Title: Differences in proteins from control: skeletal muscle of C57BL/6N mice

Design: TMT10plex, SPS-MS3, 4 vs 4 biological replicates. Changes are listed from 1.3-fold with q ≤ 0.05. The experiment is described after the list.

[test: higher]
Tfam (Transcription factor A, mitochondrial) [P40630]: 9-fold, 4/4 agree; Acot1 (Acyl-coenzyme A thioesterase 1) [O55137]: 6.9-fold, 4/4 agree; Igfbp1 (Insulin-like growth factor-binding protein 1) [P47876]: 5.7-fold, 4/4 agree; Acot2 (Acyl-coenzyme A thioesterase 2, mitochondrial) [Q9QYR9]: 5.6-fold, 4/4 agree; Myh8 (Myosin-8) [P13542]: 4.8-fold, 4/4 agree; Nefl (Neurofilament light polypeptide) [P08551]: 4.4-fold, 4/4 agree; Ryr3 (Ryanodine receptor 3) [A2AGL3]: 4.3-fold, 4/4 agree; Csrp3 (Cysteine and glycine-rich protein 3) [P50462]: 4.2-fold, 4/4 agree; Nefm (Neurofilament medium polypeptide) [P08553]: 4.2-fold, 4/4 agree; Cnp (2',3'-cyclic-nucleotide 3'-phosphodiesterase) [P16330]: 4-fold, 4/4 agree; Myl4 (Myosin light chain 4) [P09541]: 4-fold, 4/4 agree; Slc27a1 (Long-chain fatty acid transport protein 1) [Q60714]: 3.9-fold, 4/4 agree; Cirbp (Cold-inducible RNA-binding protein) [P60824]: 3.9-fold, 4/4 agree; Nefh (Neurofilament heavy polypeptide) [P19246]: 3.8-fold, 4/4 agree; Suclg2 (Succinate--CoA ligase [GDP-forming] subunit beta, mitochondrial) [Q9Z2I8]: 3.7-fold, 4/4 agree; Fbn2 (Fibrillin-2) [Q61555]: 3.6-fold, 4/4 agree; H1f10 (H1 histone family, member X) [Q80ZM5]: 3.6-fold, 4/4 agree; Nrf1 (Nrf1 protein) [Q99K73]: 3.5-fold, 4/4 agree; Nnt (NAD(P) transhydrogenase, mitochondrial) [Q61941]: 3.4-fold, 4/4 agree; Atp1b4 (Protein ATP1B4) [Q99ME6]: 3.3-fold, 4/4 agree; Gprasp1 (G-protein coupled receptor-associated sorting protein 1) [Q5U4C1]: 3.3-fold, 4/4 agree; Ina (Alpha-internexin) [P46660]: 3.2-fold, 4/4 agree; Emilin3 (EMILIN-3) [P59900]: 3.1-fold, 4/4 agree; Uchl1 (Ubiquitin carboxyl-terminal hydrolase isozyme L1) [Q9R0P9]: 3-fold, 4/4 agree.
Ppp1r1a (Protein phosphatase 1 regulatory subunit 1A) [Q9ERT9]: 3-fold, 4/4 agree; Apoe (Apolipoprotein E) [P08226]: 3-fold, 4/4 agree; Psat1 (Phosphoserine aminotransferase) [Q99K85]: 2.9-fold, 4/4 agree; Epb41l3 (Band 4.1-like protein 3) [Q9WV92]: 2.9-fold, 4/4 agree; Snap91 (Clathrin coat assembly protein AP180) [Q61548]: 2.9-fold, 4/4 agree; H2bu2/H2bc26 (H2B.U histone 2) [Q9D2U9]: 2.9-fold, 4/4 agree; Ppp1r3d (Protein phosphatase 1 regulatory subunit) [A2AJW4]: 2.8-fold, 4/4 agree; Plin5 (Perilipin-5) [Q8BVZ1]: 2.8-fold, 4/4 agree; Myh7b (Myosin-7B) [A2AQP0]: 2.8-fold, 4/4 agree; Avil (Advillin) [O88398]: 2.7-fold, 4/4 agree; Dpysl5 (Dihydropyrimidinase-related protein 5) [Q9EQF6]: 2.6-fold, 4/4 agree; Ccdc141 (Coiled-coil domain-containing protein 141) [E9Q8Q6]: 2.6-fold, 4/4 agree; Hp1bp3 (Heterochromatin protein 1-binding protein 3) [Q3TEA8]: 2.6-fold, 4/4 agree; Impa2 (Inositol monophosphatase 2) [Q91UZ5]: 2.6-fold, 4/4 agree; Postn (Periostin) [Q62009]: 2.6-fold, 4/4 agree; Pdlim2 (PDZ and LIM domain protein 2) [Q8R1G6]: 2.5-fold, 4/4 agree; Retreg1 (Reticulophagy regulator 1) [Q8VE91]: 2.5-fold, 4/4 agree; Tdrkh (Tudor and KH domain-containing protein) [Q80VL1]: 2.5-fold, 4/4 agree; Ckmt1 (Creatine kinase U-type, mitochondrial) [P30275]: 2.4-fold, 4/4 agree; Chrnb1 (Acetylcholine receptor subunit beta) [P09690]: 2.4-fold, 4/4 agree; Ndrg1 (Protein NDRG1) [Q62433]: 2.4-fold, 4/4 agree; Cat (Catalase) [P24270]: 2.4-fold, 4/4 agree; Pstpip2 (Proline-serine-threonine phosphatase-interacting protein 2) [Q99M15]: 2.3-fold, 4/4 agree; Plin2 (Perilipin-2) [P43883]: 2.3-fold, 4/4 agree.
Ctnna3 (Catenin alpha-3) [Q65CL1]: 2.3-fold, 4/4 agree; Col6a6 (Collagen alpha-6(VI) chain) [Q8C6K9]: 2.2-fold, 4/4 agree; Flnc (Filamin-C) [Q8VHX6]: 2.1-fold, 4/4 agree; Phgdh (D-3-phosphoglycerate dehydrogenase) [Q61753]: 2.1-fold, 4/4 agree; Lipe (Hormone-sensitive lipase) [P54310]: 2.1-fold, 4/4 agree; Flot1 (Flotillin-1) [O08917]: 2.1-fold, 4/4 agree; Pik3r1 (Phosphatidylinositol 3-kinase regulatory subunit alpha) [P26450]: 1.9-fold, 4/4 agree; Micu1 (Calcium uptake protein 1, mitochondrial) [Q8VCX5]: 1.9-fold, 4/4 agree; Utrn (Utrophin) [E9Q6R7]: 1.7-fold, 4/4 agree.

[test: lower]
Cox7a1 (Cytochrome c oxidase subunit 7A1, mitochondrial) [P56392]: 17-fold, 4/4 agree; Cox6a2 (Cytochrome c oxidase subunit 6A2, mitochondrial) [P43023]: 10-fold, 3/3 agree; Mtco2 (Cytochrome c oxidase subunit 2) [P00405]: 10-fold, 4/4 agree; Mrps18c (Small ribosomal subunit protein bS18m) [Q8R2L5]: 7.5-fold, 4/4 agree; Mrpl30 (Large ribosomal subunit protein uL30m) [Q9D7N6]: 7.4-fold, 4/4 agree; Mrps18a (Large ribosomal subunit protein mL66) [Q99N85]: 7.1-fold, 4/4 agree; Lrpprc (Leucine-rich PPR motif-containing protein, mitochondrial) [Q6PB66]: 6.6-fold, 4/4 agree; Trim7 (E3 ubiquitin-protein ligase TRIM7) [Q923T7]: 6.3-fold, 4/4 agree; Atp5mj (ATP synthase F(0) complex subunit j, mitochondrial) [P56379]: 6-fold, 4/4 agree.
Inpp5f (Phosphatidylinositide phosphatase SAC2) [Q8CDA1]: 6-fold, 4/4 agree; Mrps6 (Small ribosomal subunit protein bS6m) [P58064]: 5.7-fold, 4/4 agree; Ndufc2 (NADH dehydrogenase [ubiquinone] 1 subunit C2) [Q9CQ54]: 5.7-fold, 4/4 agree; Mrpl37 (Large ribosomal subunit protein mL37) [Q921S7]: 5.7-fold, 4/4 agree; Ndufb8 (NADH dehydrogenase [ubiquinone] 1 beta subcomplex subunit 8, mitochondrial) [Q9D6J5]: 5.5-fold, 4/4 agree; Mrpl40 (Large ribosomal subunit protein mL40) [Q9Z2Q5]: 5.3-fold, 4/4 agree; Ndufa10 (NADH dehydrogenase [ubiquinone] 1 alpha subcomplex subunit 10, mitochondrial) [Q99LC3]: 5.2-fold, 4/4 agree; Mrps18b (Small ribosomal subunit protein mS40) [Q99N84]: 5.1-fold, 4/4 agree; Cox5b (Cytochrome c oxidase subunit 5B, mitochondrial) [P19536]: 5.1-fold, 4/4 agree.
Tnfaip2 (Tumor necrosis factor alpha-induced protein 2) [Q61333]: 5.1-fold, 4/4 agree; Mrps26 (Small ribosomal subunit protein mS26) [Q80ZS3]: 5-fold, 4/4 agree; Ndufs3 (NADH dehydrogenase [ubiquinone] iron-sulfur protein 3, mitochondrial) [Q9DCT2]: 4.9-fold, 4/4 agree; Mrpl54 (Large ribosomal subunit protein mL54) [Q9CPW3]: 4.9-fold, 4/4 agree; Ndufb4 (NADH dehydrogenase [ubiquinone] 1 beta subcomplex subunit 4) [Q9CQC7]: 4.8-fold, 4/4 agree; Uqcrc2 (Cytochrome b-c1 complex subunit 2, mitochondrial) [Q9DB77]: 4.8-fold, 4/4 agree; Mrpl28 (Large ribosomal subunit protein bL28m) [Q9D1B9]: 4.8-fold, 4/4 agree; Dap3 (Small ribosomal subunit protein mS29) [Q9ER88]: 4.8-fold, 4/4 agree; Ndufa6 (NADH dehydrogenase [ubiquinone] 1 alpha subcomplex subunit 6) [Q9CQZ5]: 4.8-fold, 4/4 agree.
Mrpl49 (Large ribosomal subunit protein mL49) [Q9CQ40]: 4.7-fold, 4/4 agree; Mrps10 (Small ribosomal subunit protein uS10m) [Q80ZK0]: 4.6-fold, 4/4 agree; Mrpl27 (Large ribosomal subunit protein bL27m) [Q99N92]: 4.6-fold, 4/4 agree; Cox6c (Cytochrome c oxidase subunit 6C) [Q9CPQ1]: 4.6-fold, 4/4 agree; Phka1 (Phosphorylase b kinase regulatory subunit alpha, skeletal muscle isoform) [P18826]: 4.5-fold, 4/4 agree; Ndufb3 (NADH dehydrogenase [ubiquinone] 1 beta subcomplex subunit 3) [Q9CQZ6]: 4.5-fold, 4/4 agree; Ndufa5 (NADH dehydrogenase [ubiquinone] 1 alpha subcomplex subunit 5) [Q9CPP6]: 4.4-fold, 4/4 agree; Uqcrc1 (Cytochrome b-c1 complex subunit 1, mitochondrial) [Q9CZ13]: 4.4-fold, 4/4 agree; Phkb (Phosphorylase b kinase regulatory subunit beta) [Q7TSH2]: 4.4-fold, 4/4 agree.
Ndufv1 (NADH dehydrogenase [ubiquinone] flavoprotein 1, mitochondrial) [Q91YT0]: 4.4-fold, 4/4 agree; Mrpl57 (Large ribosomal subunit protein mL63) [Q9CQF8]: 4.4-fold, 4/4 agree; Mtatp8 (ATP synthase F(0) complex subunit 8) [P03930]: 4.3-fold, 4/4 agree; Serpina1d (Alpha-1-antitrypsin 1-4) [Q00897]: 4.3-fold, 4/4 agree; Mrpl48 (Large ribosomal subunit protein mL48) [Q8JZS9]: 4.3-fold, 4/4 agree; Mrps12 (Small ribosomal subunit protein uS12m) [O35680]: 4.3-fold, 4/4 agree; Ptcd3 (Small ribosomal subunit protein mS39) [Q14C51]: 4.2-fold, 4/4 agree; H2-Q10 (H-2 class I histocompatibility antigen, Q10 alpha chain) [P01898]: 4.2-fold, 4/4 agree; Ndufs8 (NADH dehydrogenase [ubiquinone] iron-sulfur protein 8, mitochondrial) [Q8K3J1]: 4.2-fold, 4/4 agree.
Ndufa11 (NADH dehydrogenase [ubiquinone] 1 alpha subcomplex subunit 11) [Q9D8B4]: 4.1-fold, 4/4 agree; Mrpl58 (Large ribosomal subunit protein mL62) [Q8R035]: 4.1-fold, 4/4 agree; Mrps30 (Large ribosomal subunit protein mL65) [Q9D0G0]: 4.1-fold, 4/4 agree; Mrpl39 (Large ribosomal subunit protein mL39) [Q9JKF7]: 4.1-fold, 4/4 agree; Uqcrq (Cytochrome b-c1 complex subunit 8) [Q9CQ69]: 4.1-fold, 4/4 agree; Mrpl52 (Large ribosomal subunit protein mL52) [Q9D0Y8]: 4.1-fold, 4/4 agree; Mrpl17 (Large ribosomal subunit protein bL17m) [Q9D8P4]: 4-fold, 4/4 agree; Ndufa13 (NADH dehydrogenase [ubiquinone] 1 alpha subcomplex subunit 13) [Q9ERS2]: 4-fold, 4/4 agree; Mrps24 (Small ribosomal subunit protein uS3m) [Q9CQV5]: 4-fold, 4/4 agree.
Mrps15 (Small ribosomal subunit protein uS15m) [Q9DC71]: 4-fold, 4/4 agree; Mrpl3 (Large ribosomal subunit protein uL3m) [Q99N95]: 4-fold, 4/4 agree; Ndufa4 (Cytochrome c oxidase subunit NDUFA4) [Q62425]: 3.9-fold, 4/4 agree; Ndufa12 (NADH dehydrogenase [ubiquinone] 1 alpha subcomplex subunit 12) [Q7TMF3]: 3.9-fold, 4/4 agree; Mrpl45 (Large ribosomal subunit protein mL45) [Q9D0Q7]: 3.9-fold, 4/4 agree; Ndufs1 (NADH-ubiquinone oxidoreductase 75 kDa subunit, mitochondrial) [Q91VD9]: 3.9-fold, 4/4 agree; Slc41a3 (Solute carrier family 41 member 3) [Q921R8]: 3.9-fold, 4/4 agree; Ndufs2 (NADH dehydrogenase [ubiquinone] iron-sulfur protein 2, mitochondrial) [Q91WD5]: 3.9-fold, 4/4 agree; Ndufs4 (NADH dehydrogenase [ubiquinone] iron-sulfur protein 4, mitochondrial) [Q9CXZ1]: 3.8-fold, 4/4 agree.
Uvrag (UV radiation resistance-associated protein) [Q8K245]: 3.8-fold, 4/4 agree; Mrps31 (Small ribosomal subunit protein mS31) [Q61733]: 3.8-fold, 4/4 agree; Ndufb11 (NADH dehydrogenase [ubiquinone] 1 beta subcomplex subunit 11, mitochondrial) [O09111]: 3.7-fold, 4/4 agree; Uqcrfs1 (Cytochrome b-c1 complex subunit Rieske, mitochondrial) [Q9CR68]: 3.7-fold, 4/4 agree; Mrps35 (Small ribosomal subunit protein mS35) [Q8BJZ4]: 3.7-fold, 4/4 agree; Mrpl9 (Large ribosomal subunit protein bL9m) [Q99N94]: 3.7-fold, 4/4 agree; Cox7c (Cytochrome c oxidase subunit 7C, mitochondrial) [P17665]: 3.7-fold, 4/4 agree; Mrpl51 (Large ribosomal subunit protein mL51) [Q9CPY1]: 3.7-fold, 4/4 agree; Mrpl4 (Large ribosomal subunit protein uL4m) [Q9DCU6]: 3.7-fold, 4/4 agree.
Ndufa8 (NADH dehydrogenase [ubiquinone] 1 alpha subcomplex subunit 8) [Q9DCJ5]: 3.7-fold, 4/4 agree; Gpd2 (Glycerol-3-phosphate dehydrogenase, mitochondrial) [Q64521]: 3.7-fold, 4/4 agree; Cox7a2 (Cytochrome c oxidase subunit 7A2, mitochondrial) [P48771]: 3.7-fold, 4/4 agree; Mrpl33 (Large ribosomal subunit protein bL33m) [Q9CQP0]: 3.7-fold, 4/4 agree; Mrpl24 (Large ribosomal subunit protein uL24m) [Q9CQ06]: 3.6-fold, 4/4 agree; Mrps22 (Small ribosomal subunit protein mS22) [Q9CXW2]: 3.6-fold, 4/4 agree; Mrpl41 (Large ribosomal subunit protein mL41) [Q9CQN7]: 3.6-fold, 4/4 agree; Ndufb7 (NADH dehydrogenase [ubiquinone] 1 beta subcomplex subunit 7) [Q9CR61]: 3.6-fold, 4/4 agree; Mrps9 (Small ribosomal subunit protein uS9m) [Q9D7N3]: 3.6-fold, 4/4 agree.
Mrpl50 (Large ribosomal subunit protein mL50) [Q8VDT9]: 3.6-fold, 4/4 agree; Tuba8 (Tubulin alpha-8 chain) [Q9JJZ2]: 3.6-fold, 4/4 agree; Ndufb9 (NADH dehydrogenase [ubiquinone] 1 beta subcomplex subunit 9) [Q9CQJ8]: 3.5-fold, 4/4 agree; Mrpl22 (Large ribosomal subunit protein uL22m) [Q8BU88]: 3.5-fold, 4/4 agree; Ndufs7 (NADH dehydrogenase [ubiquinone] iron-sulfur protein 7, mitochondrial) [Q9DC70]: 3.5-fold, 4/4 agree; Cox4i1 (Cytochrome c oxidase subunit 4 isoform 1, mitochondrial) [P19783]: 3.5-fold, 4/4 agree; Ndufb5 (NADH dehydrogenase [ubiquinone] 1 beta subcomplex subunit 5, mitochondrial) [Q9CQH3]: 3.4-fold, 4/4 agree; Mrpl44 (Large ribosomal subunit protein mL44) [Q9CY73]: 3.4-fold, 4/4 agree; Osbpl6 (Oxysterol-binding protein-related protein 6) [Q8BXR9]: 3.4-fold, 4/4 agree.
Mrps16 (Small ribosomal subunit protein bS16m) [Q9CPX7]: 3.3-fold, 4/4 agree; Mybph (Myosin-binding protein H) [P70402]: 3.3-fold, 4/4 agree; Tbrg4 (FAST kinase domain-containing protein 4) [Q91YM4]: 3.3-fold, 4/4 agree; Mrpl1 (Large ribosomal subunit protein uL1m) [Q99N96]: 3.3-fold, 4/4 agree; Mrpl14 (Large ribosomal subunit protein uL14m) [Q9D1I6]: 3.3-fold, 4/4 agree; Mrpl43 (Large ribosomal subunit protein mL43) [Q99N89]: 3.3-fold, 4/4 agree; Cpe (Carboxypeptidase E) [Q00493]: 3.2-fold, 4/4 agree; Mrps23 (Small ribosomal subunit protein mS23) [Q8VE22]: 3.2-fold, 4/4 agree; Atp2a3 (Sarcoplasmic/endoplasmic reticulum calcium ATPase 3) [Q64518]: 3.2-fold, 4/4 agree.
Mrpl19 (Large ribosomal subunit protein bL19m) [Q9D338]: 3.2-fold, 4/4 agree; Mrps5 (Small ribosomal subunit protein uS5m) [Q99N87]: 3.2-fold, 4/4 agree; Chchd1 (Small ribosomal subunit protein mS37) [Q9CQA6]: 3.1-fold, 4/4 agree; Klkb1 (Plasma kallikrein) [P26262]: 3.1-fold, 4/4 agree; Clcn1 (Chloride channel protein 1) [Q64347]: 3.1-fold, 4/4 agree; Ndufa3 (NADH dehydrogenase [ubiquinone] 1 alpha subcomplex subunit 3) [Q9CQ91]: 3-fold, 4/4 agree; Ndufb6 (NADH dehydrogenase [ubiquinone] 1 beta subcomplex subunit 6) [Q3UIU2]: 3-fold, 4/4 agree; Mrpl46 (Large ribosomal subunit protein mL46) [Q9EQI8]: 2.9-fold, 4/4 agree; Mrps33 (Small ribosomal subunit protein mS33) [Q9D2R8]: 2.9-fold, 4/4 agree.
Atp2a1 (Sarcoplasmic/endoplasmic reticulum calcium ATPase 1) [Q8R429]: 2.9-fold, 4/4 agree; Coa5 (Cytochrome c oxidase assembly factor 5) [Q99M07]: 2.9-fold, 4/4 agree; Mrpl16 (Large ribosomal subunit protein uL16m) [Q99N93]: 2.8-fold, 4/4 agree; Serpina1c (Alpha-1-antitrypsin 1-3) [Q00896]: 2.8-fold, 4/4 agree; Ddx28 (Probable ATP-dependent RNA helicase DDX28) [Q9CWT6]: 2.7-fold, 4/4 agree; Plg (Plasminogen) [P20918]: 2.7-fold, 4/4 agree; Atl2 (Atlastin-2) [Q6PA06]: 2.6-fold, 4/4 agree; Rex1bd (Required for excision 1-B domain-containing protein) [Q9CYZ6]: 2.6-fold, 4/4 agree; Mrpl47 (Large ribosomal subunit protein uL29m) [Q8K2Y7]: 2.6-fold, 4/4 agree.
Serpinf1 (Pigment epithelium-derived factor) [P97298]: 2.6-fold, 4/4 agree; Gpcpd1 (Glycerophosphocholine phosphodiesterase GPCPD1) [Q8C0L9]: 2.6-fold, 4/4 agree; Mrps17 (Small ribosomal subunit protein uS17m) [Q9CQE3]: 2.6-fold, 4/4 agree; Atp5mk (ATP synthase F(0) complex subunit k, mitochondrial) [Q78IK2]: 2.6-fold, 4/4 agree; Mrpl18 (Large ribosomal subunit protein uL18m) [Q9CQL5]: 2.6-fold, 4/4 agree; Mrpl15 (Large ribosomal subunit protein uL15m) [Q9CPR5]: 2.5-fold, 4/4 agree; Acsl4 (Long-chain-fatty-acid--CoA ligase 4) [Q9QUJ7]: 2.5-fold, 4/4 agree; C3 (Complement C3) [P01027]: 2.5-fold, 4/4 agree; Mrpl42 (Large ribosomal subunit protein mL42) [Q9CPV3]: 2.5-fold, 4/4 agree.
Cfh (Complement factor H) [P06909]: 2.5-fold, 4/4 agree; Abcf2 (ATP-binding cassette sub-family F member 2) [Q99LE6]: 2.5-fold, 4/4 agree; Mrpl21 (Large ribosomal subunit protein bL21m) [Q9D1N9]: 2.5-fold, 4/4 agree; Ppp1r14c (Protein phosphatase 1 regulatory subunit 14C) [Q8R4S0]: 2.4-fold, 4/4 agree; Mrpl10 (Large ribosomal subunit protein uL10m) [Q3TBW2]: 2.4-fold, 4/4 agree; Mettl5 (rRNA N(6)-adenosine-methyltransferase METTL5) [Q8K1A0]: 2.4-fold, 4/4 agree; Serpinc1 (Antithrombin-III) [P32261]: 2.4-fold, 4/4 agree; Cbr2 (Carbonyl reductase [NADPH] 2) [P08074]: 2.3-fold, 4/4 agree; Hsph1 (Heat shock protein 105 kDa) [Q61699]: 2.3-fold, 4/4 agree.
Mast4 (Microtubule-associated serine/threonine-protein kinase 4) [Q811L6]: 2.3-fold, 4/4 agree; Ccdc69 (Coiled-coil domain-containing protein 69) [Q3TCJ8]: 2.2-fold, 4/4 agree; Mrpl12 (Large ribosomal subunit protein bL12m) [Q9DB15]: 2.2-fold, 4/4 agree; Trim16 (Tripartite motif-containing protein 16) [Q99PP9]: 2.2-fold, 4/4 agree; Ndrg3 (Protein NDRG3) [Q9QYF9]: 2.1-fold, 4/4 agree; Dars1 (Aspartate--tRNA ligase, cytoplasmic) [Q922B2]: 2.1-fold, 4/4 agree; Sting1 (Stimulator of interferon genes protein) [Q3TBT3]: 2.1-fold, 4/4 agree; Zfand6 (AN1-type zinc finger protein 6) [Q9DCH6]: 2-fold, 4/4 agree; Eprs1 (Bifunctional glutamate/proline--tRNA ligase) [Q8CGC7]: 2-fold, 4/4 agree.
Mrps34 (Small ribosomal subunit protein mS34) [Q9JIK9]: 2-fold, 4/4 agree; Wwp1 (NEDD4-like E3 ubiquitin-protein ligase WWP1) [Q8BZZ3]: 2-fold, 4/4 agree; Ndufaf1 (Complex I intermediate-associated protein 30, mitochondrial) [Q9CWX2]: 2-fold, 4/4 agree; Gabarapl1 (Gamma-aminobutyric acid receptor-associated protein-like 1) [Q8R3R8]: 1.8-fold, 4/4 agree; Naa15 (N-alpha-acetyltransferase 15, NatA auxiliary subunit) [Q80UM3]: 1.7-fold, 4/4 agree.

The two groups: CAG-TFAM overexpression vs control. A FLAG-tagged copy of mitochondrial transcription factor A (TFAM) was expressed from the strong CAG promoter in the ROSA26 locus in all tissues, activated by β-actin-cre. TFAM coats and compacts mitochondrial DNA. Although it is named as a transcription factor, the ratio of TFAM to DNA governs how much of the mitochondrial genome is transcribed, and an excess of TFAM represses it. The mice become ill and die early after birth. Skeletal muscle was compared with that of control littermates.

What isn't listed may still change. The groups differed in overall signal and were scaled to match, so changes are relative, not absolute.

Mitochondrial ribosome subunits, the mtDNA-encoded COX2 and many nuclear-encoded subunits of complexes I, III, IV and ATP synthase are lower, which is the signature of failing mitochondrial gene expression. Neurofilament chains and alpha-internexin are higher, as are developmental and slow-type myosins (Myh8, Myl4, Myh7b). These changes may partly reflect myopathy, altered innervation or delayed maturation in sick, growth-retarded pups rather than direct effects of TFAM.